**Cytoplasmic proteome of mouse primary myoblasts (floxed control) after two days of differentiation [1-255 of 3832]**

Primary myoblasts from mice carrying a floxed Tnf allele, the controls for a muscle-specific TNFα knockout, were induced to differentiate in culture for two days. Cells were then split into nuclear and cytoplasmic extracts with a commercial fractionation kit. This page covers the cytoplasmic extract. TNFα is an inflammatory cytokine that also influences myoblast proliferation, differentiation and muscle repair.

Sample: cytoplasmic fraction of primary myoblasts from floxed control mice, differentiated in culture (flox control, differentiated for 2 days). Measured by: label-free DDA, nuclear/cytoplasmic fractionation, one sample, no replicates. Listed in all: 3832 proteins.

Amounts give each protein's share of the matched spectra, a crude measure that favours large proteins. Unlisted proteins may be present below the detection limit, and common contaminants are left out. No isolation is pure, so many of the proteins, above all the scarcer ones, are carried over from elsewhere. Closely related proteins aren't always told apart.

1. Actg1 Actin, cytoplasmic 2 — 0.83%, annotated in: cytoplasm and cytoskeleton
2. Ahnak AHNAK nucleoprotein — 0.5%
3. Hsp90ab1 Heat shock protein HSP 90-beta — 0.5%, annotated in: cytoplasm and melanosome
4. Tuba1a Tubulin alpha-1A chain — 0.47%, annotated in: cytoplasm and cytoskeleton
5. Eef1a1 Elongation factor 1-alpha 1 — 0.47%, annotated in: cytoplasm and nucleus
6. Dync1h1 Cytoplasmic dynein 1 heavy chain 1 — 0.46%, annotated in: cytoplasm and cytoskeleton
7. Myh9 Myosin-9 — 0.46%, annotated in: cytoplasm and cytoskeleton
8. Hsp90b1 Endoplasmin — 0.45%, annotated in: endoplasmic reticulum and sarcoplasmic reticulum lumen
9. Pkm Pyruvate kinase PKM — 0.43%, annotated in: cytoplasm and nucleus
10. Hspa8 Heat shock cognate 71 kDa protein — 0.38%, annotated in: cytoplasm and melanosome
11. Tubb5 Tubulin beta-5 chain — 0.38%, annotated in: cytoplasm and cytoskeleton
12. Flnc Filamin-C — 0.37%, annotated in: cytoplasm and membrane
13. Pdia3 Protein disulfide-isomerase A3 — 0.37%, annotated in: endoplasmic reticulum and melanosome
14. Gapdh Glyceraldehyde-3-phosphate dehydrogenase — 0.35%, annotated in: cytoplasm and cytosol
15. P4hb Protein disulfide-isomerase — 0.33%, annotated in: endoplasmic reticulum and melanosome
16. Calr Calreticulin — 0.32%, annotated in: endoplasmic reticulum and cytoplasm
17. Actn1 Alpha-actinin-1 — 0.32%, annotated in: cytoplasm and cytoskeleton
18. Eno1 Alpha-enolase — 0.28%, annotated in: cytoplasm and cell membrane
19. Macf1 Microtubule-actin cross-linking factor 1, isoforms 1/2/3/4 — 0.28%, annotated in: cytoplasm and cytoskeleton
20. Ldha L-lactate dehydrogenase A chain — 0.27%, annotated in: cytoplasm
21. Tln1 Talin-1 — 0.27%, annotated in: cell projection and ruffle membrane
22. Eef2 Elongation factor 2 — 0.27%, annotated in: cytoplasm and nucleus
23. Hspa5 Endoplasmic reticulum chaperone BiP — 0.27%, annotated in: endoplasmic reticulum and melanosome
24. Lrp1 Prolow-density lipoprotein receptor-related protein 1 — 0.27%, annotated in: cell membrane and membrane
25. Cltc Clathrin heavy chain 1 — 0.26%, annotated in: cytoplasmic vesicle membrane and membrane
26. Atp5f1b ATP synthase F(1) complex catalytic subunit beta, mitochondrial — 0.26%, annotated in: mitochondrion
27. Pgk1 Phosphoglycerate kinase 1 — 0.24%, annotated in: cytoplasm and cytosol
28. Myof Myoferlin — 0.23%, annotated in: cell membrane and nucleus
29. Flna Filamin-A — 0.23%, annotated in: cytoplasm and cell cortex
30. Vcl Vinculin — 0.21%, annotated in: cell membrane and cell junction
31. Lgals1 Galectin-1 — 0.21%, annotated in: secreted and extracellular space
32. Flnb Filamin-B — 0.21%, annotated in: cytoplasm and cell cortex
33. Acta1 Actin, alpha skeletal muscle — 0.21%, annotated in: cytoplasm and cytoskeleton
34. Eprs1 Bifunctional glutamate/proline--tRNA ligase — 0.21%, annotated in: cytoplasm and cytosol
35. Msn Moesin — 0.2%, annotated in: cell membrane and cytoplasm
36. Fasn Fatty acid synthase — 0.2%, annotated in: cytoplasm and melanosome
37. Iqgap1 Ras GTPase-activating-like protein IQGAP1 — 0.19%, annotated in: cell membrane and nucleus
38. Aldoa Fructose-bisphosphate aldolase A — 0.19%, annotated in: cytoplasm and myofibril
39. Ywhae 14-3-3 protein epsilon — 0.18%, annotated in: nucleus and cytoplasm
40. Ubr4 E3 ubiquitin-protein ligase UBR4 — 0.18%, annotated in: cytoplasm and cytoskeleton
41. Atp5f1a ATP synthase F(1) complex subunit alpha, mitochondrial — 0.18%, annotated in: mitochondrion and cell membrane
42. Vcp Transitional endoplasmic reticulum ATPase — 0.17%, annotated in: cytoplasm and cytosol
43. Atp2a2 Sarcoplasmic/endoplasmic reticulum calcium ATPase 2 — 0.17%, annotated in: endoplasmic reticulum and sarcoplasmic reticulum membrane
44. Sptan1 Spectrin alpha chain, non-erythrocytic 1 — 0.17%, annotated in: cytoplasm and cytoskeleton
45. Pgam1 Phosphoglycerate mutase 1 — 0.17%
46. Serpinh1 Serpin H1 — 0.16%, annotated in: endoplasmic reticulum
47. Pdia4 Protein disulfide-isomerase A4 — 0.16%, annotated in: endoplasmic reticulum and melanosome
48. Ppia Peptidyl-prolyl cis-trans isomerase A — 0.16%, annotated in: cytoplasm and secreted
49. Copa Coatomer subunit alpha — 0.16%, annotated in: cytoplasm and Golgi
50. Actn4 Alpha-actinin-4 — 0.15%, annotated in: nucleus and cytoplasm
51. Hsp90aa1 Heat shock protein HSP 90-alpha — 0.15%, annotated in: nucleus and cytoplasm
52. Canx Calnexin — 0.14%, annotated in: endoplasmic reticulum and mitochondrion
53. Calu Calumenin — 0.14%, annotated in: endoplasmic reticulum and Golgi
54. Mrc2 C-type mannose receptor 2 — 0.14%, annotated in: membrane
55. Map1b Microtubule-associated protein 1B — 0.14%, annotated in: cytoplasm and cytoskeleton
56. Uba1 Ubiquitin-like modifier-activating enzyme 1 — 0.14%, annotated in: cytoplasm and mitochondrion
57. Hspd1 60 kDa heat shock protein, mitochondrial — 0.13%, annotated in: mitochondrion
58. Gdi2 Rab GDP dissociation inhibitor beta — 0.13%, annotated in: cytoplasm and membrane
59. Rtn4 Reticulon-4 — 0.13%, annotated in: endoplasmic reticulum and cell membrane
60. Cct8 T-complex protein 1 subunit theta — 0.13%, annotated in: cytoplasm and cytoskeleton
61. Pfn1 Profilin-1 — 0.13%, annotated in: cytoplasm and cytoskeleton
62. Serpinb6 Serpin B6 — 0.12%, annotated in: cytoplasm
63. Prdx1 Peroxiredoxin-1 — 0.12%, annotated in: cytoplasm
64. Hspa9 Stress-70 protein, mitochondrial — 0.12%, annotated in: mitochondrion and nucleus
65. Akap12 A-kinase anchor protein 12 — 0.12%, annotated in: cytoplasm and cytoskeleton
66. Lars1 Leucine--tRNA ligase, cytoplasmic — 0.12%, annotated in: cytoplasm
67. Cad Multifunctional protein CAD — 0.12%, annotated in: cytoplasm and nucleus
68. Cfl1 Cofilin-1 — 0.12%, annotated in: nucleus and cytoplasm
69. Cct7 T-complex protein 1 subunit eta — 0.12%, annotated in: cytoplasm
70. Hyou1 Hypoxia up-regulated protein 1 — 0.12%, annotated in: endoplasmic reticulum
71. Usp9x Ubiquitin carboxyl-terminal hydrolase 9X — 0.12%, annotated in: cytoplasm and cytosol
72. Sptbn1 Spectrin beta chain, non-erythrocytic 1 — 0.12%, annotated in: cytoplasm and cytoskeleton
73. Uggt1 UDP-glucose:glycoprotein glucosyltransferase 1 — 0.12%, annotated in: endoplasmic reticulum
74. Ganab Neutral alpha-glucosidase AB — 0.11%, annotated in: endoplasmic reticulum and Golgi
75. Stip1 Stress-induced-phosphoprotein 1 — 0.11%, annotated in: cytoplasm and nucleus
76. Golgb1 Golgb1 protein — 0.11%
77. Hspa4 Heat shock 70 kDa protein 4 — 0.11%, annotated in: cytoplasm
78. Eif3a Eukaryotic translation initiation factor 3 subunit A — 0.11%, annotated in: cytoplasm and cytoskeleton
79. Plec Plectin — 0.11%, annotated in: cytoplasm and cytoskeleton
80. Atp2a1 Sarcoplasmic/endoplasmic reticulum calcium ATPase 1 — 0.11%, annotated in: endoplasmic reticulum and sarcoplasmic reticulum membrane
81. Iars1 Isoleucine--tRNA ligase, cytoplasmic — 0.11%, annotated in: cytoplasm and cytosol
82. Ogdh 2-oxoglutarate dehydrogenase complex component E1 — 0.11%, annotated in: mitochondrion and nucleus
83. Map4 Microtubule-associated protein 4 — 0.11%, annotated in: cytoplasm and cytoskeleton
84. Gsn Gelsolin — 0.11%, annotated in: cytoplasm and cytoskeleton
85. Acly ATP-citrate synthase — 0.11%, annotated in: cytoplasm and cytosol
86. Vars1 Valine--tRNA ligase — 0.11%
87. P4ha1 Prolyl 4-hydroxylase subunit alpha-1 — 0.11%, annotated in: endoplasmic reticulum
88. Kpnb1 Importin subunit beta-1 — 0.11%, annotated in: cytoplasm and nucleus
89. Lrpprc Leucine-rich PPR motif-containing protein, mitochondrial — 0.1%, annotated in: mitochondrion and nucleus
90. Acaca Acetyl-CoA carboxylase 1 — 0.1%, annotated in: cytoplasm and cytosol
91. Cand1 Cullin-associated NEDD8-dissociated protein 1 — 0.1%, annotated in: cytoplasm and nucleus
92. Tpi1 Triosephosphate isomerase — 0.1%, annotated in: cytoplasm
93. Pygm Glycogen phosphorylase, muscle form — 0.1%
94. Gpi Glucose-6-phosphate isomerase — 0.1%, annotated in: cytoplasm and secreted
95. Tagln Transgelin — 0.1%, annotated in: cytoplasm
96. Copb2 Coatomer subunit beta' — 0.1%, annotated in: cytoplasm and cytosol
97. Rps3 Small ribosomal subunit protein uS3 — 0.1%, annotated in: cytoplasm and nucleus
98. Itgb1 Integrin beta-1 — 0.1%, annotated in: cell membrane and cell projection
99. Pdcd6ip Programmed cell death 6-interacting protein — 0.1%, annotated in: cytoplasm and cytosol
100. Fbln2 Fibulin-2 — 0.1%, annotated in: secreted and extracellular space
101. Rab1a Ras-related protein Rab-1A — 0.1%, annotated in: Golgi and endoplasmic reticulum
102. Sec31a Protein transport protein Sec31A — 0.1%, annotated in: cytoplasm and cytoplasmic vesicle
103. Copb1 Coatomer subunit beta — 0.1%, annotated in: cytoplasm and Golgi
104. Tkt Transketolase — 0.098%
105. Eea1 Early endosome antigen 1 — 0.098%, annotated in: cytoplasm and early endosome membrane
106. Tln2 Talin-2 — 0.098%, annotated in: cytoplasm and cell junction
107. Cct3 T-complex protein 1 subunit gamma — 0.098%, annotated in: cytoplasm
108. Dars1 Aspartate--tRNA ligase, cytoplasmic — 0.098%, annotated in: cytoplasm
109. Col1a1 Collagen alpha-1(I) chain — 0.098%, annotated in: secreted and extracellular space
110. Anxa5 Annexin A5 — 0.096%
111. Kif5b Kinesin-1 heavy chain — 0.096%, annotated in: cytoplasm and cytoskeleton
112. Rpn1 Dolichyl-diphosphooligosaccharide--protein glycosyltransferase subunit 1 — 0.096%, annotated in: endoplasmic reticulum
113. Ipo5 Importin-5 — 0.096%, annotated in: cytoplasm and nucleus
114. Got2 Aspartate aminotransferase, mitochondrial — 0.096%, annotated in: mitochondrion and cell membrane
115. Aco2 Aconitate hydratase, mitochondrial — 0.096%, annotated in: mitochondrion
116. Atp1a1 Sodium/potassium-transporting ATPase subunit alpha-1 — 0.096%, annotated in: cell membrane and basolateral cell membrane
117. Cspg4 Chondroitin sulfate proteoglycan 4 — 0.095%, annotated in: cell membrane and apical cell membrane
118. Fn1 Fibronectin — 0.095%, annotated in: secreted and extracellular space
119. Vps13c Intermembrane lipid transfer protein VPS13C — 0.095%, annotated in: mitochondrion and lipid droplet
120. Snd1 Staphylococcal nuclease domain-containing protein 1 — 0.093%, annotated in: cytoplasm and nucleus
121. Tpp2 Tripeptidyl-peptidase 2 — 0.093%, annotated in: cytoplasm and nucleus
122. Aldh18a1 Delta-1-pyrroline-5-carboxylate synthase — 0.093%, annotated in: mitochondrion
123. Plxnb2 Plexin-B2 — 0.093%, annotated in: cell membrane
124. Eif4a1 Eukaryotic initiation factor 4A-I — 0.093%, annotated in: cytoplasm and perinuclear region
125. Epb41l2 Band 4.1-like protein 2 — 0.093%, annotated in: cytoplasm and cytoskeleton
126. Ncam1 Neural cell adhesion molecule 1 — 0.091%, annotated in: cell membrane
127. Ephx1 Epoxide hydrolase 1 — 0.091%, annotated in: microsome membrane and endoplasmic reticulum
128. Tpm4 Tropomyosin alpha-4 chain — 0.091%, annotated in: cytoplasm and cytoskeleton
129. Rnf213 E3 ubiquitin-protein ligase RNF213 — 0.091%, annotated in: cytoplasm and cytosol
130. Ehd1 EH domain-containing protein 1 — 0.091%, annotated in: recycling endosome membrane and early endosome membrane
131. Cct5 T-complex protein 1 subunit epsilon — 0.089%, annotated in: cytoplasm and cytoskeleton
132. Eef1g Elongation factor 1-gamma — 0.089%
133. Prep Prolyl endopeptidase — 0.089%, annotated in: cytoplasm
134. Dnajc13 DnaJ heat shock protein family (Hsp40) member C13 — 0.088%
135. Capn2 Calpain-2 catalytic subunit — 0.088%, annotated in: cytoplasm and cell membrane
136. Hdlbp Vigilin — 0.088%, annotated in: cytoplasm and nucleus
137. Gars1 Glycine--tRNA ligase — 0.088%, annotated in: cytoplasm and mitochondrion
138. Gcn1 Stalled ribosome sensor GCN1 — 0.088%, annotated in: cytoplasm
139. Agl Glycogen debranching enzyme — 0.088%
140. Tars1 Threonine--tRNA ligase 1, cytoplasmic — 0.086%, annotated in: cytoplasm
141. Anxa6 Annexin A6 — 0.086%, annotated in: cytoplasm and melanosome
142. Pls3 Plastin-3 — 0.086%, annotated in: cytoplasm
143. Aars1 Alanine--tRNA ligase, cytoplasmic — 0.086%, annotated in: cytoplasm and nucleus
144. Psmd1 26S proteasome non-ATPase regulatory subunit 1 — 0.086%
145. Pdia6 Protein disulfide-isomerase A6 — 0.086%, annotated in: endoplasmic reticulum and cell membrane
146. Mdh2 Malate dehydrogenase, mitochondrial — 0.086%, annotated in: mitochondrion
147. Ap2b1 AP-2 complex subunit beta — 0.086%, annotated in: cell membrane and membrane
148. Dctn1 Dynactin subunit 1 — 0.086%, annotated in: cytoplasm and cytoskeleton
149. Slc25a4 ADP/ATP translocase 1 — 0.086%, annotated in: mitochondrion and membrane
150. Nedd4 E3 ubiquitin-protein ligase NEDD4 — 0.084%, annotated in: cytoplasm and nucleus
151. Arf5 ADP-ribosylation factor 5 — 0.084%, annotated in: Golgi and cytoplasm
152. Npepps Puromycin-sensitive aminopeptidase — 0.084%, annotated in: cytoplasm and cytosol
153. Tpm1 Tropomyosin alpha-1 chain — 0.084%, annotated in: cytoplasm and cytoskeleton
154. Tufm Elongation factor Tu, mitochondrial — 0.083%, annotated in: mitochondrion
155. Hsph1 Heat shock protein 105 kDa — 0.083%, annotated in: cytoplasm and nucleus
156. Tcp1 T-complex protein 1 subunit alpha — 0.083%, annotated in: cytoplasm and cytosol
157. Esyt1 Extended synaptotagmin-1 — 0.083%, annotated in: endoplasmic reticulum and cell membrane
158. Cars1 Cysteine--tRNA ligase, cytoplasmic — 0.083%, annotated in: cytoplasm
159. Cct6a T-complex protein 1 subunit zeta — 0.083%, annotated in: cytoplasm
160. Anxa3 Annexin A3 — 0.083%
161. Map1a Microtubule-associated protein 1A — 0.083%, annotated in: cytoplasm and cytoskeleton
162. Birc6 Dual E2 ubiquitin-conjugating enzyme/E3 ubiquitin-protein ligase BIRC6 — 0.083%, annotated in: Golgi and endosome
163. Rars1 Arginine--tRNA ligase, cytoplasmic — 0.083%, annotated in: cytoplasm and cytosol
164. Gaa Lysosomal alpha-glucosidase — 0.081%, annotated in: lysosome
165. Uso1 General vesicular transport factor p115 — 0.081%, annotated in: cytoplasm and cytosol
166. Psmd2 26S proteasome non-ATPase regulatory subunit 2 — 0.081%
167. Dpysl2 Dihydropyrimidinase-related protein 2 — 0.081%, annotated in: cytoplasm and cytosol
168. Plod2 Procollagen-lysine,2-oxoglutarate 5-dioxygenase 2 — 0.081%, annotated in: rough endoplasmic reticulum membrane
169. Huwe1 E3 ubiquitin-protein ligase HUWE1 — 0.079%, annotated in: cytoplasm and nucleus
170. Nme1 Nucleoside diphosphate kinase A — 0.079%, annotated in: cytoplasm and nucleus
171. Ctnnd1 Catenin delta-1 — 0.079%, annotated in: cell junction and adherens junction
172. Aldh1l2 Mitochondrial 10-formyltetrahydrofolate dehydrogenase — 0.079%, annotated in: mitochondrion
173. Qars1 Glutamine--tRNA ligase — 0.079%, annotated in: cytoplasm and cytosol
174. Rrbp1 Ribosome-binding protein 1 — 0.078%, annotated in: endoplasmic reticulum
175. Copg1 Coatomer subunit gamma-1 — 0.078%, annotated in: cytoplasm and cytosol
176. Ap3d1 AP-3 complex subunit delta-1 — 0.078%, annotated in: cytoplasm and Golgi
177. Igf2r Cation-independent mannose-6-phosphate receptor — 0.078%, annotated in: Golgi and endosome membrane
178. Usp5 Ubiquitin carboxyl-terminal hydrolase 5 — 0.078%, annotated in: cytoplasm and stress granule
179. Cast Calpastatin — 0.078%
180. Vps35 Vacuolar protein sorting-associated protein 35 — 0.078%, annotated in: cytoplasm and membrane
181. Rcn1 Reticulocalbin-1 — 0.078%, annotated in: endoplasmic reticulum
182. Sec23a Protein transport protein Sec23A — 0.078%, annotated in: cytoplasmic vesicle and copii-coated vesicle membrane
183. Ppp2r1a Serine/threonine-protein phosphatase 2A 65 kDa regulatory subunit A alpha isoform — 0.078%, annotated in: cytoplasm and nucleus
184. Dpysl3 Dihydropyrimidinase-related protein 3 — 0.078%, annotated in: cytoplasm and cell projection
185. Ass1 Argininosuccinate synthase — 0.078%, annotated in: cytoplasm and cytosol
186. Pitrm1 Presequence protease, mitochondrial — 0.078%, annotated in: mitochondrion
187. Sdha Succinate dehydrogenase [ubiquinone] flavoprotein subunit, mitochondrial — 0.078%, annotated in: mitochondrion
188. Cct2 T-complex protein 1 subunit beta — 0.076%, annotated in: cytoplasm
189. Arcn1 Coatomer subunit delta — 0.076%, annotated in: cytoplasm and Golgi
190. Ywhaz 14-3-3 protein zeta/delta — 0.076%, annotated in: cytoplasm and melanosome
191. Anxa2 Annexin A2 — 0.076%, annotated in: secreted and extracellular space
192. Wdr1 WD repeat-containing protein 1 — 0.076%, annotated in: cytoplasm and cytoskeleton
193. Hspe1 10 kDa heat shock protein, mitochondrial — 0.076%, annotated in: mitochondrion
194. Slc25a3 Solute carrier family 25 member 3 — 0.074%, annotated in: mitochondrion
195. Ctnna1 Catenin alpha-1 — 0.074%, annotated in: cytoplasm and cytoskeleton
196. Lamb1 Laminin subunit beta-1 — 0.074%, annotated in: secreted and extracellular space
197. Utrn Utrophin — 0.074%
198. Myh3 Myosin-3 — 0.074%, annotated in: cytoplasm and myofibril
199. Eif2s3x Eukaryotic translation initiation factor 2 subunit 3, X-linked — 0.073%, annotated in: cytoplasm and cytosol
200. Rpl5 Large ribosomal subunit protein uL18 — 0.073%, annotated in: cytoplasm and nucleus
201. Ecpas Proteasome adapter and scaffold protein ECM29 — 0.073%, annotated in: endoplasmic reticulum and endosome
202. Lnpep Leucyl-cystinyl aminopeptidase — 0.073%, annotated in: cell membrane and endomembrane system
203. Usp47 Ubiquitin carboxyl-terminal hydrolase 47 — 0.073%, annotated in: cytoplasm
204. Gbf1 Golgi-specific brefeldin A-resistance guanine nucleotide exchange factor 1 — 0.073%, annotated in: Golgi and endoplasmic reticulum
205. Akr1b1 Aldo-keto reductase family 1 member B1 — 0.073%, annotated in: cytoplasm
206. Srl Sarcalumenin — 0.073%, annotated in: sarcoplasmic reticulum lumen and sarcoplasmic reticulum membrane
207. Eif4g1 Eukaryotic translation initiation factor 4 gamma 1 — 0.073%, annotated in: cytoplasm and nucleus
208. Ppib Peptidyl-prolyl cis-trans isomerase B — 0.071%, annotated in: endoplasmic reticulum and melanosome
209. Tfrc Transferrin receptor protein 1 — 0.071%, annotated in: cell membrane and melanosome
210. Fkbp4 Peptidyl-prolyl cis-trans isomerase FKBP4 — 0.071%, annotated in: cytoplasm and cytosol
211. Trip11 Thyroid hormone receptor interactor 11 — 0.071%
212. Sec24d SEC24 homolog D, COPII coat complex component — 0.071%
213. Ddb1 DNA damage-binding protein 1 — 0.071%, annotated in: cytoplasm and nucleus
214. Cyb5r3 NADH-cytochrome b5 reductase 3 — 0.071%, annotated in: endoplasmic reticulum and mitochondrion
215. Esd S-formylglutathione hydrolase — 0.071%, annotated in: cytoplasm and cytoplasmic vesicle
216. Pck2 Phosphoenolpyruvate carboxykinase [GTP], mitochondrial — 0.071%, annotated in: mitochondrion
217. Ahcy Adenosylhomocysteinase — 0.071%, annotated in: cytoplasm and melanosome
218. Mars1 Methionine--tRNA ligase, cytoplasmic — 0.071%, annotated in: cytoplasm and cytosol
219. Sars1 Serine--tRNA ligase, cytoplasmic — 0.071%, annotated in: cytoplasm and nucleus
220. Nckap1 Nck-associated protein 1 — 0.069%, annotated in: cell membrane and cell projection
221. Pgm1 Phosphoglucomutase-1 — 0.069%, annotated in: cytoplasm
222. Atic Bifunctional purine biosynthesis protein ATIC — 0.069%, annotated in: cytoplasm and cytosol
223. Hadha Trifunctional enzyme subunit alpha, mitochondrial — 0.069%, annotated in: mitochondrion
224. Anxa1 Annexin A1 — 0.069%, annotated in: nucleus and cytoplasm
225. Fermt2 Fermitin family homolog 2 — 0.069%, annotated in: cytoplasm and cell cortex
226. Ckb Creatine kinase B-type — 0.069%, annotated in: cytoplasm and cytosol
227. Naca Nascent polypeptide-associated complex subunit alpha, muscle-specific form — 0.069%, annotated in: cytoplasm and nucleus
228. Rack1 Small ribosomal subunit protein RACK1 — 0.069%, annotated in: cell membrane and cytoplasm
229. Ddx3x ATP-dependent RNA helicase DDX3X — 0.069%, annotated in: cell membrane and nucleus
230. Tnks1bp1 182 kDa tankyrase-1-binding protein — 0.068%, annotated in: nucleus and cytoplasm
231. Ctsd Cathepsin D — 0.068%, annotated in: lysosome and melanosome
232. Shmt2 Serine hydroxymethyltransferase, mitochondrial — 0.068%, annotated in: mitochondrion and cytoplasm
233. Nnt NAD(P) transhydrogenase, mitochondrial — 0.068%, annotated in: mitochondrion
234. Vim Vimentin — 0.068%, annotated in: cytoplasm and cytoskeleton
235. Ahnak2 AHNAK nucleoprotein 2 — 0.068%
236. Glud1 Glutamate dehydrogenase 1, mitochondrial — 0.068%, annotated in: mitochondrion and endoplasmic reticulum
237. Pgd 6-phosphogluconate dehydrogenase, decarboxylating — 0.068%, annotated in: cytoplasm
238. Pcx Pyruvate carboxylase — 0.068%
239. Eif3c Eukaryotic translation initiation factor 3 subunit C — 0.068%, annotated in: cytoplasm
240. Cct4 T-complex protein 1 subunit delta — 0.066%, annotated in: cytoplasm and melanosome
241. Clip1 CAP-Gly domain-containing linker protein 1 — 0.066%, annotated in: cytoplasm and cytoskeleton
242. Asns Asparagine synthetase [glutamine-hydrolyzing] — 0.066%
243. Lonp1 Lon protease homolog, mitochondrial — 0.066%, annotated in: mitochondrion
244. Psmc2 26S proteasome regulatory subunit 7 — 0.066%, annotated in: cytoplasm
245. Thbs1 Thrombospondin-1 — 0.066%, annotated in: secreted and cell surface
246. Egfr Epidermal growth factor receptor — 0.066%, annotated in: cell membrane and endoplasmic reticulum
247. Pdlim1 PDZ and LIM domain protein 1 — 0.066%, annotated in: cytoplasm and cytoskeleton
248. Rpl7a Large ribosomal subunit protein eL8 — 0.066%, annotated in: cytoplasm
249. Rab7a Ras-related protein Rab-7a — 0.066%, annotated in: cytoplasmic vesicle and phagosome membrane
250. Ptpn23 Tyrosine-protein phosphatase non-receptor type 23 — 0.064%, annotated in: nucleus and cytoplasm
251. Nars1 Asparagine--tRNA ligase, cytoplasmic — 0.064%, annotated in: cytoplasm
252. P4ha2 Prolyl 4-hydroxylase subunit alpha-2 — 0.064%, annotated in: endoplasmic reticulum
253. Col1a2 Collagen alpha-2(I) chain — 0.064%, annotated in: secreted and extracellular space
254. Itga11 Integrin alpha-11 — 0.064%, annotated in: membrane
255. Oat Ornithine aminotransferase, mitochondrial — 0.064%, annotated in: mitochondrion

Besides cytoskeletal and glycolytic proteins, endoplasmic reticulum chaperones such as endoplasmin, BiP, calreticulin and protein disulfide-isomerases rank near the top, along with mitochondrial ATP synthase subunits, so this kit-based cytoplasmic extract also carries membrane-bound organelles. Early myogenic proteins such as filamin-C, myoferlin and skeletal alpha-actin are prominent, as expected for cells beginning to differentiate. Values are each protein's share of the extract's total spectral counts, not absolute amounts, and very large proteins such as AHNAK, cytoplasmic dynein heavy chain and MACF1 may rank higher by spectral counts than their molar amounts would place them.